## Rhodotorula toruloides RHTO_07730, Glucooligosaccharide oxidase

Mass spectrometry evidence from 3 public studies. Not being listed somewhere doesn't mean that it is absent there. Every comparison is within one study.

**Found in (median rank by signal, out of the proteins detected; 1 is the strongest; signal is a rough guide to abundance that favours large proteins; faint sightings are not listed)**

- cultured cells	no. 880 of 2600 (2 studies, 760 to 990)

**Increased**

- xylose vs glucose as sole carbon source — Rhodotorula toruloides CBS 14 cells grown in batch bioreactor cultures under nitrogen limitation — quantified only in xylose (n=3)
- 120 h stationary phase vs 48 h exponential phase — Rhodotorula toruloides cells grown on xylose in batch bioreactors — 1.9-fold (n=3)
- 168 h late stationary phase vs 48 h exponential phase — Rhodotorula toruloides cells grown on xylose in batch bioreactors — 2.3-fold (n=3)